== RAP2B (Ras-related protein Rap-2) in Macaca fascicularis [A0A2K5UCT0] ==

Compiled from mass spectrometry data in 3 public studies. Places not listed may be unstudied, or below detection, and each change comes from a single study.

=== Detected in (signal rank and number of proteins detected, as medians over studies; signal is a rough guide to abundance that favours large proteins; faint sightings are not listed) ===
- cerebral cortex — no. 1800 of 5300 (1 study)
- liver — no. 1700 of 4300 (1 study)
- spinal cord — no. 2100 of 5200 (1 study)

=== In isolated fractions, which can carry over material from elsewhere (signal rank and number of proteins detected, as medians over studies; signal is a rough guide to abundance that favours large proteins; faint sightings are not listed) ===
- cerebral cortex, synaptosomes — no. 1800 of 7900 (1 study)